# DGKH – Diacylglycerol kinase eta in Homo sapiens [Q86XP1]

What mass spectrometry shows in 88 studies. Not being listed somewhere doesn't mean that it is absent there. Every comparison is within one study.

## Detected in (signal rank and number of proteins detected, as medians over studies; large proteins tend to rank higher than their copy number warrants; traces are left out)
- JJN-3 cells; no. 2200 of 8400 (1 study)
- urothelial cells (Homo sapiens with BK polyomavirus); no. 2400 of 7500 (1 study)
- urothelial cells; no. 2400 of 7500 (1 study)
- oral squamous cell carcinoma; no. 2000 of 4600 (1 study)
- HT-29 cells; no. 2700 of 8000 (2 studies, 1700 to 3700)
- prefrontal cortex; no. 2800 of 8500 (1 study)
- colorectal tumor; no. 3200 of 10000 (1 study)
- SaOS-2 cells; no. 2700 of 7000 (1 study)
- Jurkat cells; no. 3100 of 7500 (3 studies, 2500 to 4300)
- CA1 region of hippocampus; no. 2700 of 5300 (1 study)
- A2780 cells; no. 3300 of 7300 (1 study)
- renal proximal tubular epithelial cells (Homo sapiens with BK polyomavirus); no. 3300 of 7500 (1 study)
- hippocampus; no. 2600 of 4700 (2 studies)
- renal proximal tubular epithelial cells; no. 3400 of 7500 (1 study)
- SW1990 cells; no. 3300 of 7000 (1 study)
- Purkinje cells; no. 2300 of 3400 (1 study)
- LNCaP cells; no. 3100 of 6100 (4 studies, 1500 to 3900)
- cultured breast cell line; no. 3500 of 6900 (1 study)
- MCF7 cells; no. 3800 of 8300 (4 studies, 2000 to 5600)
- RC-K8 cells; no. 3700 of 7800 (1 study)
- RKO cells; no. 3300 of 6100 (2 studies, 3200 to 3400)
- KCNR cells; no. 4000 of 8700 (1 study)
- bronchial epithelial cells (Homo sapiens with Severe acute respiratory syndrome coronavirus 2); no. 3100 of 5400 (1 study)
- HaCaT cells (Homo sapiens with Human alphaherpesvirus 1); no. 3300 of 5800 (1 study)
- THP-1 macrophages (Homo sapiens with Vaccinia virus); no. 3700 of 7200 (1 study)
- PANC-1 cells; no. 3800 of 7800 (1 study)
- HaCaT cells; no. 3300 of 5800 (1 study)
- SUM159PT cells; no. 3700 of 7200 (1 study)
- THP-1 macrophages; no. 3700 of 7100 (1 study)
- kidney tubular epithelial cells; no. 4300 of 9200 (1 study)
- SEM cells; no. 4100 of 8100 (1 study)
- bronchial epithelial cells; no. 3400 of 5500 (1 study)
- NALM-6 cells; no. 4200 of 8100 (1 study)
- mesangial cells; no. 3900 of 6800 (1 study)
- cancer cell lines; no. 4100 of 7300 (1 study)
- NCI-H929 cells; no. 4400 of 8500 (1 study)
- bronchial epithelial cells (Homo sapiens with Severe acute respiratory syndrome-related coronavirus); no. 3600 of 5400 (1 study)
- MAST109 cells; no. 4600 of 8700 (1 study)
- Ramos cells; no. 4100 of 6700 (2 studies, 4000 to 4100)
- induced pluripotent stem cells; no. 4400 of 7900 (1 study)
- SH-SY5Y cells; no. 4700 of 8700 (3 studies, 2800 to 5000)
- OCI-Ly1 cells; no. 4500 of 7900 (1 study)
- HEK293 cells; no. 4700 of 8700 (5 studies, 3100 to 6200)
- Flp-In 293 cells; no. 4500 of 7700 (1 study)
- Mast97 cells; no. 4800 of 8700 (1 study)
- HFFF-TERT fibroblasts (Homo sapiens with human cytomegalovirus); no. 4000 of 5800 (1 study)
- HFFF-TERT fibroblasts (Homo sapiens with Human betaherpesvirus 5); no. 4700 of 7800 (1 study)
- RCC4 cells; no. 4200 of 6300 (1 study)
- HFFF-TERT fibroblasts (Homo sapiens with Vaccinia virus); no. 4600 of 7200 (1 study)
- OPM-2 cells; no. 4900 of 8100 (1 study)
- fibroblasts (Homo sapiens with human cytomegalovirus); no. 4400 of 6600 (1 study)
- SW1463 cells; no. 5100 of 8600 (1 study)
- HFFF-TERT fibroblasts; no. 4600 of 7000 (1 study)
- fibroblasts; no. 4700 of 7300 (1 study)
- fibroblasts (Homo sapiens with Murine respirovirus); no. 4800 of 7300 (1 study)
- HEK293T cells; no. 4900 of 7000 (2 studies, 4300 to 5400)
- SW480 cells; no. 5600 of 8800 (2 studies, 5100 to 6100)
- LP-1 cells; no. 5400 of 8100 (1 study)
- NCI-H660 cells; no. 5800 of 9500 (1 study)
- head and neck squamous cell carcinoma tumor; no. 5700 of 9200 (1 study)
- SK-N-BE(2) cells; no. 5300 of 7600 (1 study)
- K562 cells; no. 5500 of 8100 (1 study)
- MDA-MB-468 cells; no. 6400 of 11000 (1 study)
- NB1 cells; no. 5700 of 8300 (2 studies, 4600 to 6700)
- IMR-90 cells; no. 5800 of 8500 (1 study)
- Flp-In T-REx 293 cells; no. 5800 of 8300 (1 study)
- PC-3 cells; no. 6100 of 9000 (1 study)
- LS180 cells; no. 6700 of 11000 (1 study)
- T-REx-293 cells; no. 6100 of 8900 (1 study)
- Merkel cell carcinoma xenograft tumor (Homo sapiens with Mus musculus); no. 6800 of 11000 (1 study)
- lymphoma cell lines; no. 6300 of 9100 (1 study)
- HCT116 cells; no. 7100 of 11000 (1 study)
- 1321N1 cells; no. 7400 of 11000 (1 study)
- Huh7 cells; no. 7500 of 11000 (1 study)

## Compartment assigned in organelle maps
- cytosol; HEK293 cells

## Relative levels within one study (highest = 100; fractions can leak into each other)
- HCC1187 cells 100, BT-549 cells 89, HCC70 cells 85, HCC1954 cells 84, down to SK-BR-3 cells 54
- MDA-MB-453 cells 100, BT-549 cells 81, MDA-MB-468 cells 72, HCC1937 cells 59, down to HCC2157 cells 48
- HT-29 cells 100, RKO cells 41, induced pluripotent stem cells 18
- LC4-1 cells 100, TANOUE cells 82, Kasumi-9 cells 81, P30-OHKUBO cells 66, down to RPMI-8402 cells 18
- SW1990 cells 100, AsPC-1 cells 12, PANC-1 cells 11, MIA PaCa-2 cells 6, down to Panc 10.05 cells 3
- LNCaP cells 100, RKO cells 6, Jurkat cells 4, MCF7 cells 3, down to GAMG cells 1

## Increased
- alpha variant SARS-CoV-2 (7 days) vs not infected [human Calu-3 lung adenocarcinoma cells]: 1.4× (n=3)
- embryoid bodies vs iPSCs [embryoid bodies differentiated from human hi12 iPSCs vs human hi12 induced pluripotent stem cells]: 1.5× (n=3)
- day 4 vs day 0 of neuronal differentiation [H9 human embryonic stem cells differentiating into induced neurons by NGN2 induction]: 1.4× (n=2)
- day 6 vs day 0 of neuronal differentiation [H9 human embryonic stem cells differentiating into induced neurons by NGN2 induction]: 1.5× (n=2)
- day 8 vs day 0 of neuronal differentiation [H9 human embryonic stem cells differentiating into induced neurons by NGN2 induction]: 1.7× (n=2)
- day 10 vs day 0 of neuronal differentiation [H9 human embryonic stem cells differentiating into induced neurons by NGN2 induction]: 2× (n=2)
- day 12 vs day 0 of neuronal differentiation [H9 human embryonic stem cells differentiating into induced neurons by NGN2 induction]: 2.3× (n=2)
- day 60 vs day 5 of maturation, wild type [human iPSC-derived cardiomyocytes]: quantified only in WT day 60 flat (n=3)
- day 60 vs day 5 of maturation, cTnC D65A mutant [human iPSC-derived cardiomyocytes]: quantified only in D65A day 60 flat (n=3)
- iPSC-derived endothelial cells (day 21) vs undifferentiated iPSCs [human iPSC-derived endothelial cells vs human induced pluripotent stem cells]: 7× (n=3)
- EZH2 inhibitor vs DMSO [human OCI-Ly8 diffuse large B cell lymphoma cells]: 1.5× (n=4)
- compound T (48 h) vs DMSO [human PC3 cells]: 1.8× (n=3)

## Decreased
- DZNep vs vehicle, mock-infected [primary normal human bronchial epithelial cells (NHBE) grown in culture]: 1.6× (n=6)
- BRG1 knockout after 8 months vs early time point [human HCT116 colorectal cancer cells]: 1.4× (n=2)
- 10 nM R1881 vs ethanol vehicle [human LNCaP cells grown in charcoal-stripped serum medium]: 2.5× (n=3)
- long-term estrogen-deprived (LTED) cells in their own estrogen-free medium vs parental cells in normal medium [human MCF7 breast cancer cells]: 1.5× (n=3)
- tamoxifen-resistant (TAMR) cells with 4-hydroxytamoxifen vs parental cells in normal medium [human MCF7 breast cancer cells]: 1.6× (n=3)
- long-term estrogen deprivation vs parental regular medium [human MCF7 breast cancer cells]: 1.7× (n=3)
- IFN-γ (48 h) vs no IFN-γ, both with negative control siRNA [human NCI-H1944 lung adenocarcinoma cells]: 1.7× (n=3)

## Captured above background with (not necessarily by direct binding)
- PSMC2-BirA* pull-down vs BirA* alone [streptavidin pull-downs from human HEK293T (Flp-In T-REx 293) cells with tetracycline-induced expression of the biotin ligase BirA*, grown with biotin]: 4.4× (n=4)
- FLAG-USP19 pull-down vs FLAG-MXRA8 pull-down [anti-FLAG pull-downs from human HEK293T cells]: 2.2× (n=4)
- NS2B BioID vs negative control [BioID proximity-labelled proteins from human T-REx HEK293 cells]: 7× (n=4)

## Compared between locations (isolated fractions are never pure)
- HT-29 cells vs iPSCs [Homo sapiens]: 5.5× higher (n=3)
- RKO cells vs iPSCs [Homo sapiens]: 2.2× higher (n=3)

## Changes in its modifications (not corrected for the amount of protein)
- S56 phosphorylation (Q86XP1): 30 min anti-IgM stimulation vs unstimulated, both with DMSO solvent [human BL-2 Burkitt lymphoma cells]: 1.6× higher (n=2)
- S56 phosphorylation (Q86XP1): VEGFA (5 min) vs untreated [human coronary artery endothelial cells in culture]: 3× higher (n=4)
- S56 phosphorylation (Q86XP1): 10% serum (10 min) vs untreated [human HaCaT cells]: 28× higher (n=4)
- S685 phosphorylation (Q86XP1): MRTX1257 (24 h) vs DMSO [human NCI-H358 lung cancer cells]: 1.4× lower (n=4)
- S685 phosphorylation (Q86XP1): MRTX1257 (72 h) vs DMSO [human NCI-H358 lung cancer cells]: 1.5× lower (n=4)
- S685 phosphorylation (Q86XP1): USP7 inhibitor (2 h) vs untreated [human retinal pigment epithelial cells]: 1.6× higher (n=3)
- S685 phosphorylation (Q86XP1): USP7 inhibitor (4 h) vs untreated [human retinal pigment epithelial cells]: 1.9× higher (n=2)
- S685 phosphorylation (Q86XP1): LB-100 (4 µM, 12 h) vs untreated [human SW-480 colorectal adenocarcinoma cells]: 1.6× higher (n=4)